Mus musculus Ero1b – ERO1-like protein beta

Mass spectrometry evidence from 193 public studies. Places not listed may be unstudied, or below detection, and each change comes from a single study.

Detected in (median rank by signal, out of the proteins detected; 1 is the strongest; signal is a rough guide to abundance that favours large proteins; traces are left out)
  MIN6 cells; rank 62 of 5600 (2 studies, 37 to 86)
  pancreatic islets; rank 58 of 4100 (6 studies, 23 to 210)
  pancreas; rank 140 of 4000 (4 studies, 92 to 180)
  pancreatic beta cells; rank 200 of 2700 (2 studies, 70 to 320)
  testis; rank 830 of 5900 (7 studies, 670 to 3000)
  round spermatids; rank 860 of 6100 (2 studies, 760 to 960)
  bone marrow inflammatory monocytes; rank 1100 of 6700 (1 study)
  full-grown oocytes; rank 870 of 3200 (2 studies, 590 to 1200)
  tear fluid; rank 550 of 1100 (2 studies, 400 to 690)
  MII oocytes; rank 1200 of 5200 (3 studies, 1100 to 1200)
  MutuDC cells; rank 1500 of 6400 (1 study)
  Th17 cells; rank 1100 of 3100 (1 study)
  late 1-cell embryo; rank 1400 of 5200 (2 studies, 1400 to 1500)
  lacrimal gland; rank 780 of 1500 (1 study)
  RAW264.7 cells (Mus musculus with Streptococcus suis); rank 1100 of 2800 (1 study)
  oocytes; rank 1100 of 2800 (6 studies, 840 to 3900)
  submandibular gland; rank 1400 of 3900 (1 study)
  hepatocytes; rank 1900 of 6600 (3 studies, 1400 to 2100)
  mini-oocytes; rank 1800 of 6000 (1 study)
  T cells; rank 2000 of 7400 (1 study)
  germinal vesicle oocytes; rank 1400 of 3800 (2 studies, 930 to 2000)
  1-cell embryo; rank 1100 of 2000 (2 studies, 900 to 1300)
  metaphase II oocytes; rank 980 of 1600 (1 study)
  N9 microglia; rank 2100 of 6300 (1 study)
  spinal cord macrophages; rank 2400 of 8400 (1 study)
  Paneth cells (Mus musculus with Salmonella enterica); rank 1800 of 4600 (1 study)
  Paneth cells; rank 1900 of 4600 (1 study)
  spleen; rank 2700 of 8200 (6 studies, 1700 to 3900)
  lung fibroblasts; rank 2600 of 7100 (1 study)
  liver; rank 2200 of 5300 (61 studies, middle half 1700 to 2700)
  BMA3.1A7 cells; rank 2300 of 5500 (1 study)
  IMG microglial cells; rank 2700 of 7700 (2 studies, 2500 to 3000)
  J774A.1 cells; rank 2500 of 5900 (1 study)
  late 2-cell embryo; rank 2400 of 5200 (2 studies, 2400 to 2500)
  sperm; rank 2300 of 4600 (2 studies, 1300 to 3300)
  bone marrow-derived macrophages; rank 2700 of 6200 (7 studies, 1800 to 4100)
  hematopoietic progenitor cells; rank 2800 of 6600 (1 study)
  oocytes and preimplantation embryos; rank 1800 of 2600 (1 study)
  RAW264.7 cells; rank 2500 of 4900 (5 studies, 770 to 3300)
  spermatocytes; rank 3000 of 7000 (1 study)
  stomach; rank 3100 of 7700 (3 studies, 2700 to 5600)
  primary hepatocytes; rank 2600 of 4900 (2 studies, 2400 to 2800)
  lineage-negative bone marrow cells; rank 2400 of 4000 (1 study)
  jejunum; rank 3300 of 7600 (2 studies, 2200 to 4400)
  Th2 cells; rank 3300 of 7200 (2 studies, 2300 to 4200)
  bone marrow-derived dendritic cells; rank 2200 of 3200 (1 study)
  gastric epithelial cells; rank 2600 of 4400 (1 study)
  CD4+ T cells; rank 3400 of 7100 (2 studies, 3100 to 3600)
  peritoneal exudate cells; rank 2800 of 4700 (1 study)
  muscle; rank 2400 of 3500 (1 study)
  sublingual gland; rank 2600 of 3900 (1 study)
  immortalized bone marrow-derived macrophages; rank 3000 of 5100 (3 studies, 2600 to 3500)
  intestine; rank 2900 of 4500 (3 studies, 1400 to 3100)
  hippocampus; rank 3600 of 7000 (4 studies, 2100 to 5500)
  spleen B cells; rank 3300 of 5900 (2 studies, 3200 to 3500)
  activated B cells; rank 3800 of 7800 (2 studies, 3300 to 4400)
  liver-recruited macrophages; rank 3000 of 4600 (1 study)
  T-cell blasts; rank 2900 of 4100 (1 study)
  brain endothelial cells; rank 3800 of 7200 (1 study)
  pancreatic epithelial cells; rank 3300 of 5400 (1 study)
  bone marrow; rank 3700 of 6200 (1 study)
  peritoneal macrophages; rank 3900 of 6800 (1 study)
  embryonic fibroblasts; rank 3800 of 6400 (4 studies, 1700 to 6000)
  splenic red pulp macrophages; rank 3900 of 6400 (1 study)
  posterior presomitic mesoderm; rank 4300 of 7800 (1 study)
  podocytes; rank 4400 of 7400 (1 study)
  colon; rank 4800 of 8800 (3 studies, 4700 to 6600)
  anterior presomitic mesoderm; rank 4500 of 7800 (1 study)
  kidney; rank 5300 of 11000 (1 study)
  B cells; rank 4300 of 6800 (2 studies, 3800 to 4700)
  striatum; rank 4600 of 7800 (1 study)
  forearm bone; rank 4200 of 6400 (1 study)
  BV-2 cells; rank 4400 of 7100 (2 studies, 4000 to 4900)
  cytotoxic T cells; rank 4400 of 6700 (4 studies, 3500 to 4600)
  somites; rank 4800 of 7800 (1 study)
  brain; rank 5600 of 11000 (1 study)
  NSC-34 cells; rank 4300 of 6300 (1 study)
  liver sinusoidal endothelial cells; rank 4400 of 6500 (1 study)
  CD8+ T cells; rank 4800 of 7400 (2 studies, 4600 to 4900)
  lymph node T cells; rank 4700 of 7000 (1 study)
  gonadal white adipocytes; rank 5100 of 7600 (1 study)
  lung; rank 5300 of 8000 (2 studies, 4600 to 6000)
  microglia; rank 5500 of 8500 (2 studies, 5100 to 5900)
  blood progenitor cells; rank 5400 of 8300 (1 study)
  hepatoma cells; rank 5900 of 8600 (1 study)
  glomeruli; rank 6300 of 9700 (1 study)

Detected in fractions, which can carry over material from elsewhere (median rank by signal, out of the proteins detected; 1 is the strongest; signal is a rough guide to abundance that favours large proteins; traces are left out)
  MIN6 cells, extracellular vesicles; rank 75 of 1100 (1 study)
  MIN6 cells, culture medium; rank 310 of 1100 (1 study)
  bone marrow, membranes; rank 1000 of 8500 (1 study)

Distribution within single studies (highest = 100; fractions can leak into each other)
  MII oocytes 100, late 1-cell embryo 76, late 2-cell embryo 33
  MII oocytes 100, late 1-cell embryo 77, late 2-cell embryo 38, 4-cell embryo 32, down to blastocyst 13
  liver 100, kidney 20, brain 19
  liver 100, stomach 98, small intestine 65, bone marrow 53, down to kidney 16
  fractions of 4T1 cells: motile vesicles 100, 2800 g pellet 20, blebbisomes 17, large extracellular vesicles 9, down to small extracellular vesicles 5

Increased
  LPS + IL-4 stimulation vs naive, in primary B cells from mouse lymph nodes, activated in culture: 4.5-fold (n=3)
  LPS and IL-4 (24 h) vs naive, in CD19+ B cells sorted from lymph nodes of adult C57BL/6 mice: 3.1-fold (n=3)
  TLR9 ligand added vs none, in wild-type B cells stimulated with anti-IgM and anti-CD40, in splenic CD23+ B cells from mice, purified and stimulated in vitro: 3.9-fold (n=4)
  TLR9 ligand added vs none, in Rock1 knockout B cells stimulated with anti-IgM and anti-CD40, in splenic CD23+ B cells from mice, purified and stimulated in vitro: 3.7-fold (n=4)
  anti-CD40 + IL-4 (40 h) vs naive, in B cells purified from lymph nodes of adult C57BL/6 mice: 2.6-fold (n=3)
  anti-IgM + IL-4 (40 h) vs naive, in B cells purified from lymph nodes of adult C57BL/6 mice: 1.5-fold (n=3)
  CD3/CD28 activation for 48 h vs non-stimulated, empty vector, in primary CD4+ T cells from mice transduced with an empty vector: 1.8-fold (n=4)
  CYLD-deficient vs wild-type, day 3 of reprogramming, in mouse embryonic fibroblasts and early iPSC colonies during reprogramming with Yamanaka factors: quantified only in KO day 3 (n=3)
  6-AN/Cys@ZIF-8 (24 h) vs untreated, in mouse Hepa1-6 hepatoma cells: 2.3-fold (n=4)
  young plasma sEV injection vs PBS injection, in kidney of 21-month-old male C57BL/6J mice: 1.7-fold (n=4)
  4 weeks vs 1 week of age, in kidney of C57BL/6J mice: 1.6-fold (n=10)
  Slc33a1 knockout with empty vector vs Slc33a1 cDNA add-back, in Slc33a1 knockout KPK mouse lung cancer cells: 1.6-fold (n=3)
  CDAHFD vs regular chow, in liver of mice: 1.6-fold (n=6)
  tirapazamine-resistant subline (kept in 5 µM tirapazamine) vs parental line, in mouse MH22a hepatoma cells: 1.4-fold (n=3)
  postnatal day 15 vs day 10, in oocytes isolated from mouse ovaries: 7.7-fold (n=6)
  postnatal day 21 vs day 15, in oocytes isolated from mouse ovaries: 1.6-fold (n=6)
  beta-cell Atg7 knockout vs littermate control, in islets of Langerhans from young adult mice: 1.6-fold (n=3)
  RANKL vs no RANKL, both with M-CSF and arginine, in preosteoclasts derived from mouse bone marrow cells cultured with M-CSF: 1.6-fold (n=4)
  24 h 2D culture of primary hepatocytes vs whole liver, in primary hepatocytes isolated from liver of adult male C57BL/6NTac mice and 2D-cultured vs liver of adult male C57BL/6NTac mice: 2.1-fold (n=8)
  Tmem232 knockout vs wild type, in sperm from the cauda epididymis of 8-week-old male mice: 2.3-fold (n=3)
  zygotene vs leptotene spermatocytes, in sorted male germ cells from mouse testis: 5.5-fold (n=3)
  4 weeks vs 1 week of age, in spleen of C57BL/6J mice: 2.2-fold (n=10)

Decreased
  8-cell embryo vs 4-cell embryo, in mouse oocytes and preimplantation embryos: 1.6-fold (n=3)
  blastocyst vs full-grown oocyte, in blastocysts from C57BL/6J female x PWK/PhJ male mice, cultured in vitro from 8-cell embryos vs full-grown oocytes of C57BL/6J female mice: quantified only in Full-grown oocyte (n=2)
  day 3 vs day 0 of reprogramming, CYLD-deficient, in mouse embryonic fibroblasts and early iPSC colonies during reprogramming with Yamanaka factors: 2.3-fold (n=3)
  transfected Kdo2-lipid A (1 ng/mL, 24 h) vs untreated, in immortalized bone-marrow-derived macrophages from mice: 2.4-fold (n=3)
  Pam3CSK4 priming then transfected Kdo2-lipid A vs untreated, in immortalized bone-marrow-derived macrophages from mice: 2-fold (n=3)
  late 2-cell embryos vs late 1-cell embryos, in late 2-cell embryos of B6D2F1 mice vs late 1-cell embryos of B6D2F1 mice: 2.3-fold (n=2)
  late 2-cell embryo vs late 1-cell embryo, in mouse oocytes and preimplantation embryos: 2.1-fold (n=3)
  IMT vs vehicle, both on a chow diet, in liver tissue of adult male C57BL/6N mice on a chow diet: 1.5-fold (n=3)
  IMT vs vehicle, both on a high-fat diet, in liver tissue of adult male C57BL/6N mice on a high-fat diet: 1.5-fold (n=3)
  IMT vs vehicle, both on a chow diet, in ultrapure mitochondria isolated from liver of adult male C57BL/6N mice on a chow diet: 1.6-fold (n=3)
  IMT vs vehicle, both on a high-fat diet, in ultrapure mitochondria isolated from liver of adult male C57BL/6N mice on a high-fat diet: 1.7-fold (n=3)
  hepatocyte Tsc1 knockout vs wild type, in livers of adult female mice after 24 h fasting: 1.4-fold (n=4)
  hepatocyte Tsc1 knockout with RagA GTP vs wild type, in livers of adult female mice after 24 h fasting: 1.4-fold (n=4)
  liver-specific Lonp1 knockout vs wild type, in liver of mice: 4.5-fold (n=3)
  long-acting glucagon analogue vs vehicle, chow diet, in liver of mice: 1.6-fold (n=4)
  high-fat diet vs low-fat diet, in liver of mice: 1.6-fold (n=5)
  32 °C vs 37 °C, both in 350 mOsm/l medium, in quiescent primary lung fibroblasts from mice, grown to confluence in culture: 2.4-fold (n=2)
  EVs from cytokine-treated cells vs EVs from untreated cells, in small extracellular vesicles secreted by mouse MIN6 beta cells: 31-fold (n=3)
  4F mini-oocytes (day 21) vs in vivo fully grown oocytes, in oocyte-like cells (mini-oocytes) induced in culture from mouse embryonic stem cells vs fully grown oocytes collected from ovaries of mice: 5.6-fold (n=3)
  8F mini-oocytes (day 21) vs in vivo fully grown oocytes, in oocyte-like cells (mini-oocytes) induced in culture from mouse embryonic stem cells vs fully grown oocytes collected from ovaries of mice: 5.6-fold (n=3)
  postnatal day 10 vs day 5, in oocytes isolated from mouse ovaries: 2.1-fold (n=6)
  female vs male, in young mice, in tear fluid of C57BL/6 mice: quantified only in young male (n=9)
  human aromatase overexpression (AROM+) vs wild type, in testis of 11-month-old male mice: 2.1-fold (n=3)
  Mov10l1 conditional knockout vs littermate control, in testes of adult mice: 1.9-fold (n=5)
  NHWD870 (4 mg/kg, 3 weeks) vs untreated, in testis of six-week-old male C57 mice: 1.3-fold (n=3)

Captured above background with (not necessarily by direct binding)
  biotin added vs no biotin, after yeast cell uptake, in streptavidin pull-downs from mouse MuTuDC dendritic cells expressing TurboID-IRAP: quantified only in with biotin (n=4)

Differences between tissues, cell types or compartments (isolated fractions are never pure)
  MoVes vs small EVs, in extracellular vesicles from mouse 4T1 breast cancer cells: 23-fold higher (n=3)
  MoVes vs large EVs, in extracellular vesicles from mouse 4T1 breast cancer cells: 10-fold higher (n=3)
  cTECs vs mTECs, in Mus musculus: 3.2-fold lower (n=3)
  liver vs brain, in Mus musculus: 5.2-fold higher (n=2)
  pDC vs cDC1, in Mus musculus: 2-fold lower (n=4)